## DHRS11 Dehydrogenase/reductase 11 in Chlorocebus sabaeus [A0A0D9R161]

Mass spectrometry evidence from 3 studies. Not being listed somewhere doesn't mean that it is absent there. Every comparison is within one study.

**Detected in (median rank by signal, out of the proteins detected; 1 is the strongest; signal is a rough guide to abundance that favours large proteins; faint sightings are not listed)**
  COS-7 cells: rank 3100 of 7900 (1 study)
  Vero E6 cells: rank 2800 of 5100 (2 studies, 2000 to 3500)
  Vero E6 cells (Chlorocebus sabaeus with Severe acute respiratory syndrome coronavirus 2): rank 2900 of 5200 (2 studies, 2600 to 3200)